== Mus musculus Formimidoyltransferase-cyclodeaminase (Ftcd) [Q91XD4] ==

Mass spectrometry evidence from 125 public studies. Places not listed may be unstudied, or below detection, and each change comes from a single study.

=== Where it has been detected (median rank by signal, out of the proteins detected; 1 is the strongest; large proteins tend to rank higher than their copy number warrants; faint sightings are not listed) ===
liver — rank 190 of 4300 (99 studies, middle half 130 to 280)
hepatocytes — rank 290 of 3900 (5 studies, 190 to 790)
primary hepatocytes — rank 400 of 4900 (2 studies, 260 to 540)
liver sinusoidal endothelial cells — rank 3200 of 6500 (1 study)
subcutaneous adipose tissue — rank 4300 of 8700 (1 study)
kidney — rank 3600 of 5900 (7 studies, 2300 to 4800)
kidney tubules — rank 3800 of 6600 (1 study)
visceral adipose tissue — rank 4800 of 8700 (1 study)

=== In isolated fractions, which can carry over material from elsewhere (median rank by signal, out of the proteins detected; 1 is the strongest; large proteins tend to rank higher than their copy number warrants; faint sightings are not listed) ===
liver, post-nuclear supernatant — rank 77 of 3800 (1 study)
liver, cytoplasm — rank 120 of 6600 (1 study)
liver, extracellular vesicles — rank 61 of 1400 (1 study)
liver, membranes — rank 200 of 3500 (1 study)
liver, ribosomes — rank 60 of 280 (1 study)
liver, pericentric heterochromatin — rank 200 of 2100 (1 study)
liver, nuclear extract — rank 380 of 6500 (1 study)
liver, nucleus — rank 270 of 2800 (1 study)
primary hepatocytes, culture medium — rank 410 of 2900 (1 study)
hepatocytes, culture medium — rank 340 of 1400 (1 study)
liver, extracellular matrix — rank 560 of 2800 (1 study)
primary hepatocytes, insoluble fraction — rank 520 of 2200 (1 study)
liver, mitochondria — rank 730 of 2700 (1 study)

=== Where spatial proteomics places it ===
cytoplasm — liver

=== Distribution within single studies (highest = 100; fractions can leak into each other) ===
liver 100, lung 56, heart 55, skeletal muscle 48, down to cerebellum 39
liver 100, brain 4, kidney 4
liver 100, kidney 9, brain 9
liver 100, kidney 6

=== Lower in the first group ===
mitochondria isolated from liver of adult C3H/HeJ mice; DEN-induced tumor vs saline-treated liver: 1.9× (n=8)
liver of C57BL/6N-background mice; Apc/Smad4 intestinal cancer cachexia vs wild-type littermates, males: 1.5× (n=2)
liver of LAP-tTA/tetO-MYC mice; MYC-driven hepatocellular carcinoma (MYC on) vs normal liver (MYC off): 5.2× (n=9)
livers of adult female mice after 24 h fasting; hepatocyte Tsc1 knockout with RagA GTP vs wild type: 1.3× (n=4)
liver of aged male C57BL/6J mice; polypharmacy vs untreated control: 1.7× (n=8)
peptidisc membrane protein library from liver of mice; high-fat diet with ethanol in drinking water vs untreated: 1.6× (n=3)
liver of mice; liver-specific Lonp1 knockout vs wild type: 1.8× (n=3)

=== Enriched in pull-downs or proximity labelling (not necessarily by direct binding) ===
anti-CerS2 immunoprecipitates from liver of mice; anti-CerS2 immunoprecipitation from wild-type vs CerS2-null liver: 2.9× (n=9)

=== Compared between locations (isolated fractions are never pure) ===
Mus musculus ribosomes; kidney vs liver: quantified only in Liver (n=4)
Mus musculus nuclear extract; kidney vs liver, ZT4: 11× lower (n=3)
Mus musculus nuclear extract; kidney vs liver, ZT7: 33× lower (n=3)
hepatocytes sorted by CD73 and E-cadherin from mouse liver; lobule layer 8 vs lobule layer 1: 6.4× higher (n=5)
Mus musculus; liver vs kidney: 2.3× higher (n=4)
Mus musculus; liver vs brain: 25× higher (n=2)
Mus musculus; liver vs brain: 11× higher (n=2)
Mus musculus nuclear extract; lung vs liver, ZT7: quantified only in Liver ZT7 (n=3)

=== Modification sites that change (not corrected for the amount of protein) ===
S519 phosphorylation (Q91XD4): liver of mice; long-acting glucagon analogue vs vehicle, chow diet: 3.5× higher (n=4)